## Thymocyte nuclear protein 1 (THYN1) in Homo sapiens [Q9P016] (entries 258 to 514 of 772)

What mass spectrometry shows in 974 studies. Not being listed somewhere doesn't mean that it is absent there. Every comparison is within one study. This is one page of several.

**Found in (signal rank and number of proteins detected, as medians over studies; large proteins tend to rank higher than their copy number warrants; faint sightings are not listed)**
- Huh7 cells (Homo sapiens with Severe acute respiratory syndrome coronavirus 2); #2000 of 5900 (2 studies, 1100 to 2900)
- U2OS cells; #2100 of 6500 (14 studies, middle half 1700 to 2500)
- KG-1 cells; #2000 of 6000 (1 study)
- RS4;11 cells; #2000 of 5800 (1 study)
- NT2-D1 cells; #1800 of 4800 (1 study)
- colorectal cancer organoids; #2100 of 6200 (3 studies, 1400 to 2600)
- COR-L24 cells; #2400 of 8500 (1 study)
- Ewing sarcoma cells; #2200 of 7300 (1 study)
- glioblastoma cells; #2200 of 6800 (4 studies, 1000 to 4800)
- Huh7 cells; #2300 of 7500 (8 studies, middle half 1900 to 2900)
- H1299 cells; #2300 of 7300 (3 studies, 2000 to 2900)
- colorectal tumor; #2200 of 7000 (2 studies, 2000 to 2400)
- dermal microvascular endothelial cells; #2200 of 6700 (2 studies, 1500 to 2900)
- prostate cancer cells; #2400 of 8400 (2 studies, 1400 to 3500)
- fibroblasts (Homo sapiens with Human betaherpesvirus 5); #2200 of 6900 (1 study)
- RPE1 cells; #1800 of 4600 (3 studies, 1700 to 2700)
- BT-474 cells; #2000 of 5800 (4 studies, 1300 to 3200)
- cancer cell lines; #2200 of 6900 (2 studies, 2000 to 2400)
- patient-derived tumoroids; #2200 of 6600 (1 study)
- HAP1 cells; #2200 of 7100 (10 studies, middle half 1900 to 2400)
- carotid atherosclerotic plaque; #1800 of 4400 (1 study)
- luminal progenitor cells; #2000 of 5800 (1 study)
- cancer-associated fibroblasts; #2200 of 6700 (2 studies, 1100 to 3200)
- ovarian tumor; #2300 of 7300 (3 studies, 1600 to 2400)
- MIA PaCa-2 cells; #2100 of 6100 (8 studies, middle half 1900 to 2500)
- spleen; #1500 of 3200 (1 study)
- coronary artery smooth muscle cells; #1700 of 4000 (1 study)
- MCF7 and T47D cells; #2300 of 7400 (1 study)
- melanoma; #2300 of 7300 (3 studies, 2200 to 3300)
- CD8+ T cell clones; #1400 of 2800 (1 study)
- SKM-1 cells; #2100 of 6000 (1 study)
- breast; #2200 of 6600 (2 studies, 1700 to 2700)
- AGS cells; #2000 of 5300 (3 studies, 1900 to 3000)
- 1BR3-hTERT cells; #2300 of 7400 (1 study)
- bladder cancer cell lines; #1900 of 4900 (1 study)
- KCNR cells; #2500 of 8700 (1 study)
- MV4-11 cells; #2200 of 6300 (6 studies, 1100 to 2500)
- colon; #1800 of 4400 (6 studies, 770 to 2400)
- EA.hy926 cells; #2400 of 7900 (2 studies, 2000 to 2900)
- MRC-5 cells (Homo sapiens with Simian adenovirus Y25 with Severe acute respiratory syndrome coronavirus 2); #2100 of 5900 (1 study)
- SK-N-BE(2)-C cells; #1900 of 4700 (1 study)
- astrocytes; #2100 of 5600 (1 study)
- NCI-H1975 cells; #2400 of 7900 (1 study)
- brain organoids (Homo sapiens with Oropouche virus); #2000 of 5200 (1 study)
- enteroids; #2200 of 6300 (1 study)
- adipose tissue mast cells; #1500 of 3000 (1 study)
- Mast97 cells; #2600 of 8700 (1 study)
- brain; #2000 of 5100 (3 studies, 1700 to 2800)
- SK-MEL-2 cells; #2200 of 6600 (1 study)
- WM239A cells; #2300 of 7200 (1 study)
- RD cells; #2400 of 7700 (2 studies, 2200 to 2700)
- NCI-H929 cells; #2600 of 8500 (1 study)
- LN-18 cells; #1300 of 2300 (1 study)
- iPS cells; #1700 of 3800 (4 studies, 1500 to 2600)
- skull; #1800 of 4200 (2 studies, 1700 to 2000)
- Expi293F cells; #1600 of 3400 (1 study)
- proximal tubular epithelial cells; #2200 of 6400 (1 study)
- THP-1 cells; #2200 of 6100 (10 studies, middle half 1900 to 2400)
- high-grade glioma; #1400 of 2300 (1 study)
- foreskin fibroblasts; #2400 of 7200 (1 study)
- BT-20 cells; #2200 of 6000 (2 studies, 2000 to 2400)
- epidermis; #1400 of 2600 (1 study)
- renal proximal tubular epithelial cells; #2500 of 7500 (1 study)
- C3A cells; #1700 of 3400 (1 study)
- LPS141 cells; #2300 of 6600 (1 study)
- A2780 cells; #2200 of 6100 (4 studies, 860 to 3000)
- frontal lobe; #1600 of 3000 (1 study)
- HCA2 fibroblasts; #1300 of 2000 (1 study)
- iPSC-derived cortical neurons; #2100 of 5500 (2 studies, 1700 to 2600)
- lung tumor; #2300 of 6600 (3 studies, 1900 to 4600)
- fibroblasts; #2500 of 7300 (3 studies, 2100 to 2800)
- stem cell-derived cerebral organoids; #2100 of 5600 (1 study)
- SD-1 cells; #2200 of 5700 (1 study)
- Ishikawa cells; #2100 of 5400 (2 studies, 1500 to 2700)
- trophectoderm-like cells; #2700 of 8600 (1 study)
- BE(2)-C cells; #2100 of 5400 (2 studies, 1100 to 3200)
- cultured cancer cells; #2600 of 8300 (1 study)
- monocytes; #1700 of 3400 (2 studies, 1400 to 2000)
- HCT-15 cells; #2200 of 5900 (2 studies, 2100 to 2400)
- NLF cells; #1700 of 3600 (1 study)
- pancreatic cancer cell lines; #1700 of 3500 (1 study)
- HFFF-TERT fibroblasts (Homo sapiens with human cytomegalovirus); #2200 of 5800 (1 study)
- exocrine pancreas; #2200 of 5800 (2 studies, 1800 to 2600)
- A549 cells (Homo sapiens with Severe acute respiratory syndrome coronavirus 2); #2300 of 6000 (2 studies, 1900 to 2600)
- SK-MEL-239 cells; #2000 of 4700 (1 study)
- tonsil; #2100 of 5000 (1 study)
- UT-7 cells; #2200 of 5900 (1 study)
- Calu-3 cells (Homo sapiens with Severe acute respiratory syndrome coronavirus 2); #2500 of 7400 (3 studies, 1900 to 2700)
- PeTa cells; #1800 of 3700 (1 study)
- AC16 cells (Homo sapiens with Severe acute respiratory syndrome coronavirus 2); #1900 of 4400 (1 study)
- anterior lens capsule; #2200 of 5500 (1 study)
- coronary artery endothelial cells; #2000 of 4700 (3 studies, 1200 to 2000)
- T24 cells; #2200 of 5700 (3 studies, 1300 to 3100)
- rectal cancer; #1900 of 4000 (1 study)
- DU145 cells; #2300 of 6200 (2 studies, 2300 to 2400)
- SW48 cells; #1700 of 3400 (1 study)
- renal proximal tubular epithelial cells (Homo sapiens with BK polyomavirus); #2600 of 7500 (1 study)
- U937 cells; #2200 of 5400 (6 studies, 980 to 2800)
- SK-OV-3 cells; #2000 of 4400 (2 studies, 1700 to 2200)
- HepG2 cells; #2400 of 6400 (18 studies, middle half 1500 to 2700)
- MAST109 cells; #2800 of 8700 (1 study)
- NCI-H1568 cells; #2500 of 7200 (1 study)
- U1 cells (Homo sapiens with Human immunodeficiency virus 1); #2400 of 6400 (1 study)
- mammary xenograft tumor (Homo sapiens with Mus musculus); #2700 of 8100 (1 study)
- dentate gyrus; #2100 of 4900 (1 study)
- AsPC-1 cells; #1900 of 4000 (3 studies, 1600 to 2200)
- neuroblastoma cells; #1900 of 3800 (1 study)
- differentiated neurons; #1700 of 3200 (1 study)
- bone marrow mesenchymal stem cells; #2200 of 5500 (2 studies, 2200 to 2300)
- bone marrow leukemic blasts; #1400 of 2200 (1 study)
- synovial fibroblasts; #2300 of 6000 (1 study)
- Huh7 cells (Homo sapiens with MERS coronavirus); #2500 of 6900 (1 study)
- MDA-MB-231 cells; #2100 of 5000 (28 studies, middle half 1600 to 2700)
- kidney organoids; #1900 of 3800 (2 studies, 1700 to 2000)
- liver spheroids; #2300 of 5900 (1 study)
- 293T cells (Homo sapiens with Severe acute respiratory syndrome coronavirus 2); #2600 of 7600 (1 study)
- A375R cells; #2300 of 5600 (1 study)
- urothelial cells; #2600 of 7500 (1 study)
- HEK293T cells; #2300 of 5600 (39 studies, middle half 1800 to 2800)
- HEL cells; #2300 of 5500 (1 study)
- A549 cells (Homo sapiens with Influenza A virus); #2900 of 8800 (2 studies, 2700 to 3100)
- cardiac organoids; #2200 of 5200 (2 studies, 2100 to 2400)
- 293T cells; #2700 of 7600 (1 study)
- Calu-3 cells; #2600 of 7400 (2 studies, 2500 to 2800)
- SUIT-2 cells; #1500 of 2500 (1 study)
- Hs 766T cells; #1600 of 2700 (1 study)
- esophagus; #2400 of 5900 (2 studies, 2000 to 2700)
- fibroblasts (Homo sapiens with human cytomegalovirus); #2500 of 6600 (1 study)
- MRC-5 cells; #2100 of 4700 (2 studies, 2000 to 2300)
- intermediate monocytes; #2000 of 4100 (1 study)
- HT-1080 cells; #2200 of 5000 (3 studies, 1400 to 3000)
- lymph node; #1400 of 2000 (1 study)
- GAMG cells; #2600 of 7000 (2 studies, 1600 to 3600)
- CFPAC-1 cells; #1500 of 2300 (1 study)
- imBMEP-A cells; #1900 of 3500 (1 study)
- HMC3 cells; #2800 of 8100 (2 studies, 2600 to 3000)
- OE19 cells; #1800 of 3200 (1 study)
- urothelial cells (Homo sapiens with BK polyomavirus); #2700 of 7500 (1 study)
- NCI-H292 cells; #2400 of 6000 (1 study)
- breast tumor; #2100 of 4600 (5 studies, 900 to 2800)
- PSN1 cells; #3000 of 8900 (1 study)
- WaGa cells (Homo sapiens with Merkel cell polyomavirus); #2000 of 4200 (1 study)
- Huh7 cells (Homo sapiens with SARS coronavirus); #2500 of 6500 (1 study)
- SU-DIPGXIII cells; #1600 of 2600 (1 study)
- PL-21 cells; #2400 of 5700 (1 study)
- ECRF24 cells; #1800 of 3300 (1 study)
- MDA-MB-415 cells; #2000 of 4000 (1 study)
- A673 cells; #2400 of 5900 (2 studies, 2400 to 2500)
- ABC-1 cells; #1800 of 3300 (1 study)
- hematopoietic stem cells; #1900 of 3500 (1 study)
- cervical squamous cell carcinoma cells; #2500 of 6300 (1 study)
- osteoblasts; #2700 of 7100 (1 study)
- kidney tubulointerstitium; #2700 of 6800 (1 study)
- OCI-AML5 cells; #2500 of 5900 (1 study)
- U-87 MG cells; #2800 of 7400 (3 studies, 1100 to 4100)
- JHOC-5 cells; #2700 of 6900 (2 studies, 2200 to 3200)
- HCT116 cells; #2500 of 6000 (23 studies, middle half 2300 to 3000)
- BeWo b30 cells; #2100 of 4000 (1 study)
- myotubes; #2300 of 4800 (1 study)
- RH36 cells; #2100 of 4300 (1 study)
- BLM cells; #2900 of 7700 (1 study)
- TT cells; #3000 of 8100 (1 study)
- BxPC-3 cells; #1900 of 3400 (2 studies)
- microglia; #2800 of 7200 (1 study)
- ventricular zone; #1700 of 2600 (1 study)
- aortic valve; #2000 of 3800 (1 study)
- LM3 cells; #2400 of 5300 (1 study)
- femoral artery; #2000 of 3600 (1 study)
- dermal lymphatic endothelial cells; #2300 of 4600 (1 study)
- A431 cells; #3000 of 7900 (3 studies, 1500 to 3900)
- frontal cortex; #2500 of 5500 (2 studies, 2400 to 2500)
- MCF10A cells; #2800 of 7200 (5 studies, 2200 to 3800)
- heart left ventricle; #2700 of 6800 (2 studies, 2000 to 3500)
- internal thoracic artery endothelial cells; #1800 of 3000 (1 study)
- hTERT RPE-1 cells; #2800 of 7100 (3 studies, 2300 to 3000)
- THP-1 macrophages (Homo sapiens with Vaccinia virus); #2800 of 7200 (1 study)
- metastatic pancreatic ductal adenocarcinoma tumor; #2800 of 7000 (1 study)
- OCI-AML3 cells; #2200 of 4300 (3 studies, 1600 to 2300)
- jejunal enteroids; #2800 of 6700 (1 study)
- JJN-3 cells; #3100 of 8400 (1 study)
- cerebellum; #2100 of 3800 (2 studies, 1800 to 2400)
- skin; #2100 of 3700 (5 studies, 1500 to 2500)
- ovarian carcinoma; #2200 of 4400 (1 study)
- skin fibroblasts; #2300 of 4700 (4 studies, 2100 to 2400)
- HEK293 cells; #2800 of 7100 (31 studies, middle half 2200 to 3300)
- LS174T cells; #2300 of 4700 (2 studies, 2000 to 2700)
- MDA-MB-468 cells; #2500 of 5600 (5 studies, 1900 to 3200)
- LX-2 cells; #2900 of 7300 (2 studies, 2400 to 3400)
- CHLA-266 cells; #1800 of 2700 (1 study)
- SU.86.86 cells; #3000 of 7900 (1 study)
- SiHa cells (Homo sapiens with Human papillomavirus type 16); #2100 of 3900 (1 study)
- SK-N-SH cells; #2000 of 3300 (1 study)
- intestinal epithelial cell monolayers; #2500 of 5500 (1 study)
- RPTEC/TERT1 cells; #2200 of 4000 (1 study)
- SK-N-SH cells (Homo sapiens with West Nile virus); #1900 of 3200 (1 study)
- bone marrow mesenchymal stromal cells; #2600 of 5800 (1 study)
- MCF-7 cells; #2800 of 6900 (15 studies, middle half 2300 to 3400)
- Panc-1 cells; #2700 of 6200 (6 studies, 1200 to 3700)
- DLD-1 cells; #2800 of 6600 (5 studies, 1500 to 3500)
- lung adenocarcinoma cells; #2900 of 7100 (2 studies, 2800 to 3000)
- melanoma tumor; #1800 of 2700 (1 study)
- neuroepithelial stem cells; #2000 of 3200 (1 study)
- stem cell-derived cardiomyocyte aggregates; #2200 of 4000 (1 study)
- prefrontal cortex; #3200 of 8500 (1 study)
- jejunal enterocytes; #2700 of 6200 (1 study)
- NCI-H2030 cells; #2600 of 5600 (2 studies, 2600 to 2700)
- SK-N-SH cells (Homo sapiens with Japanese encephalitis virus); #2000 of 3200 (1 study)
- D283 Med cells; #3400 of 9600 (1 study)
- hepatocytes; #2300 of 4300 (4 studies, 1800 to 2600)
- SK-MEL-28 cells; #3700 of 11000 (1 study)
- EOL-1 cells; #2700 of 5900 (1 study)
- cytotrophoblast progenitor cells; #1900 of 2900 (1 study)
- iPSC-derived cardiomyocyte differentiation culture; #2300 of 4400 (1 study)
- HSMM-C3 cells; #2300 of 4100 (1 study)
- umbilical vein endothelial cells; #2700 of 5600 (4 studies, 1600 to 3000)
- brain microvascular endothelial cells; #2500 of 4900 (5 studies, 2200 to 4500)
- honeycomb cyst airway; #2100 of 3500 (1 study)
- jejunal mucosa; #2900 of 6400 (1 study)
- SCC-25 cells; #2000 of 3300 (1 study)
- colon mucosa; #2400 of 4600 (2 studies, 2100 to 2800)
- 2102Ep cells; #2000 of 3200 (1 study)
- left ventricle; #2700 of 5600 (4 studies, 1300 to 4500)
- pluripotent stem cells; #2700 of 5600 (1 study)
- THP-1 macrophages; #2700 of 5600 (4 studies, 2600 to 2800)
- HMEC-1 cells; #2100 of 3300 (1 study)
- Flp-In 293 cells; #3200 of 7700 (1 study)
- BJ-5ta cells; #2900 of 6400 (1 study)
- NBL-S cells; #2300 of 3900 (1 study)
- dermal fibroblasts; #2800 of 5900 (5 studies, 2000 to 3900)
- MDA-MB-231-LM2 cells; #2700 of 5600 (1 study)
- kidney tubules; #2600 of 5000 (1 study)
- Panc 10.05 cells; #2700 of 5500 (1 study)
- SK-BR-3 cells; #2800 of 5600 (1 study)
- HMy2.C1R cells; #3300 of 7700 (1 study)
- HepAD38 cells; #2500 of 4400 (1 study)
- N/TERT keratinocytes; #2600 of 4700 (1 study)
- A549 cells (Homo sapiens with Simian adenovirus Y25 with Severe acute respiratory syndrome coronavirus 2); #3000 of 6400 (1 study)
- endometrium; #2400 of 4000 (1 study)
- MO3.13 cells; #2100 of 3100 (1 study)
- right atrium; #2700 of 5200 (2 studies, 2600 to 2900)
- SK-HEP-1 cells; #2300 of 3600 (1 study)
- ERα-CALUX cells; #2600 of 4700 (1 study)
- left atrium; #2800 of 5300 (1 study)
- epidermis of skin equivalent; #2300 of 3700 (1 study)
- hippocampus; #2500 of 4100 (2 studies, 2000 to 2900)
- exocrine pancreas parenchyma; #3000 of 5900 (1 study)
- kidney; #2600 of 4500 (3 studies, 1700 to 3400)
- SW1990 cells; #3200 of 7000 (1 study)
- endothelial cells; #2500 of 4300 (1 study)
- liver; #2700 of 5000 (12 studies, middle half 2400 to 3200)
- HFF-1 cells; #3300 of 7200 (2 studies, 2900 to 3700)
- OCI-AML2 cells; #3000 of 6100 (1 study)
- myocardium; #3000 of 6000 (1 study)
- white matter; #2800 of 5200 (2 studies, 2300 to 3300)
- N/TERT-1 keratinocytes; #3300 of 6900 (1 study)
- THP-1 cells (Homo sapiens with Semliki Forest virus); #2800 of 4900 (1 study)
- urinary bladder; #2700 of 4600 (1 study)